# Protein content of chicken (Gallus gallus) egg yolk nanovesicle preparations

Yolks from fresh hen's eggs were diluted in saline, cleared of large particles by centrifugation, and passed through 0.4 and 0.2 µm filters. The filtrate was then ultracentrifuged at 100,000 × g, and the pellet, described as membrane-bound 'vitellovesicles', was analysed. Egg yolk is built largely from proteins made in the hen's liver and carried in the blood to the growing oocyte. These include vitellogenins, yolk lipoproteins, serum albumin (alpha-livetin) and maternal antibodies (IgY).

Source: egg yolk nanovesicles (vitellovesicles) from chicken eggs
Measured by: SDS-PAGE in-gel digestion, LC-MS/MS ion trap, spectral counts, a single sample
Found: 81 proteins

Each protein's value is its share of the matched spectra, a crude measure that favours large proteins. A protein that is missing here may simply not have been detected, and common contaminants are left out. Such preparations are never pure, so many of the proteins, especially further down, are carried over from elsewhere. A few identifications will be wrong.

| Gene or accession | Protein name | Share (%) |
| --- | --- | --- |
| ALB | Albumin | 30 |
| APOB | Apolipoprotein B | 14 |
| TF | Ovotransferrin | 8.7 |
| VTG2 | Vitellogenin-2 | 5.2 |
| VTG1 | Vitellogenin-1 | 4.5 |
| PIT54 | Uncharacterized protein | 4.2 |
| LOC107051274 | Ig-like domain-containing protein | 3.4 |
| R9PXM5 | Immunoglobulin lambda like polypeptide 1 | 2.8 |
| C4A | Uncharacterized protein | 2.1 |
| F2 | Prothrombin | 1.6 |
| VTG3 | Vitellogenin-3 | 1.6 |
| P02659 | Apovitellenin-1 | 1.5 |
| A2ML4 | Uncharacterized protein | 1.3 |
| C3 | Uncharacterized protein | 1.3 |
| SPINK5 | Ovoinhibitor | 1.1 |
| RBP | Folate_rec domain-containing protein | 1 |
| P02789 | Ovotransferrin | 0.98 |
| APOH | Beta-2-glycoprotein 1 | 0.77 |
| VTN | SMB domain-containing protein | 0.63 |
| FGB | Fibrinogen beta chain | 0.53 |
| F10 | Coagulation factor X | 0.5 |
| F1NA58 | Calponin-homology (CH) domain-containing protein | 0.5 |
| A0A3Q2TX54 |  | 0.5 |
| PLG | Plasminogen | 0.5 |
| FGG | Fibrinogen C-terminal domain-containing protein | 0.48 |
| C8B | Complement component C8 beta chain | 0.46 |
| APOA1 | Apolipoprotein A-I | 0.39 |
| C4 | Uncharacterized protein | 0.35 |
| A0A3Q3A2R2 |  | 0.33 |
| LOC426220 | Uncharacterized protein | 0.33 |
| A0A3Q2UDA5 |  | 0.33 |
| TTR | Transthyretin | 0.31 |
| A0A3Q2U7L8 | Ig-like domain-containing protein | 0.29 |
| A0A3Q2U9M3 | Ig-like domain-containing protein | 0.28 |
| GNS | N-acetylglucosamine-6-sulfatase | 0.28 |
| C5 | Uncharacterized protein | 0.26 |
| C8A | Uncharacterized protein | 0.24 |
| CFD | Peptidase S1 domain-containing protein | 0.24 |
| ogchi | Alpha-1-acid glycoprotein | 0.24 |
| FGA | Fibrinogen alpha chain | 0.22 |
| A0A3Q2UFU8 | Ig-like domain-containing protein | 0.22 |
| SPIA3 | SERPIN domain-containing protein | 0.22 |
| F1NI07 | Insulin like growth factor binding protein acid labile subunit | 0.22 |
| CFH | Uncharacterized protein | 0.2 |
| A0A3Q2U474 | Ig-like domain-containing protein | 0.18 |
| SPIA1 | SERPIN domain-containing protein | 0.18 |
| GSN | Gelsolin | 0.17 |
| A0A3Q2U8E0 | Ig-like domain-containing protein | 0.15 |
| A0A3Q2UFG5 |  | 0.15 |
| AMBP | Protein AMBP | 0.15 |
| SERPINB14B | Ovalbumin-related protein Y | 0.13 |
| LYZ | Lysozyme C | 0.13 |
| F1NSD3 | Ig-like domain-containing protein | 0.13 |
| A0A3Q2U775 | Ig-like domain-containing protein | 0.13 |
| VNN1 | CN hydrolase domain-containing protein | 0.13 |
| FN1 | Fibronectin | 0.11 |
| A0A3Q2UD70 |  | 0.11 |
| LOC428593 | Plasminogen | 0.11 |
| GIF | Uncharacterized protein | 0.11 |
| A0A3Q2UF48 | Peptidase S1 domain-containing protein | 0.11 |
| A0A3Q2U5V5 | Ig-like domain-containing protein | 0.11 |
| C8G | Lipocln_cytosolic_FA-bd_dom domain-containing protein | 0.11 |
| OVALX | SERPIN domain-containing protein | 0.092 |
| LOC100858647 | Uncharacterized protein | 0.092 |
| A0A3Q2U287 |  | 0.092 |
| A0A1D5PAQ0 |  | 0.092 |
| A0A3Q2U5M8 |  | 0.092 |
| KRT7 | IF rod domain-containing protein | 0.092 |
| CFI | Uncharacterized protein | 0.092 |
| F9 | Coagulation factor IX | 0.074 |
| LOC776376 | Ig-like domain-containing protein | 0.074 |
| SERPINA10 | SERPIN domain-containing protein | 0.074 |
| A0A3Q2TUE5 | Ig-like domain-containing protein | 0.074 |
| AHSG | Uncharacterized protein | 0.074 |
| KNG1 | Uncharacterized protein | 0.055 |
| LOC426820 | Uncharacterized protein | 0.055 |
| A0A3Q2TUE3 |  | 0.055 |
| A0A3Q2UH03 |  | 0.055 |
| LOC423629 | Uncharacterized protein | 0.055 |
| C6 | Sixth complement component | 0.055 |
| F12 | Uncharacterized protein | 0.055 |

The most abundant proteins are those of yolk and hen plasma: albumin, apolipoprotein B, ovotransferrin, vitellogenins and apovitellenin-1. Immunoglobulins, coagulation factors, fibrinogen and complement components also feature. Ultracentrifugation also pellets yolk lipoproteins and aggregated soluble proteins, so this list reflects a crude pellet more than vesicle membranes, and typical vesicle markers such as tetraspanins do not rank among the abundant proteins. Values are each protein's share of total identified protein (emPAI, mol %), not absolute amounts.